Protein yop1 (yop1), Schizosaccharomyces pombe

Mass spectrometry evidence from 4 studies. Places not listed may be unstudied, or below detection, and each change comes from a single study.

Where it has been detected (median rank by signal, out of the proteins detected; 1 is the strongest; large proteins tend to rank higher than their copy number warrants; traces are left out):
cultured cells [rank 740 of 2400 (3 studies, 650 to 1200)]

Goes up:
phosphate-free medium for 8 h vs before starvation — Schizosaccharomyces pombe whole-cell lysates — 1.4x
phosphate-free medium for 12 h vs before starvation — Schizosaccharomyces pombe whole-cell lysates — 1.5x
phosphate-free medium for 24 h vs before starvation — Schizosaccharomyces pombe whole-cell lysates — 1.5x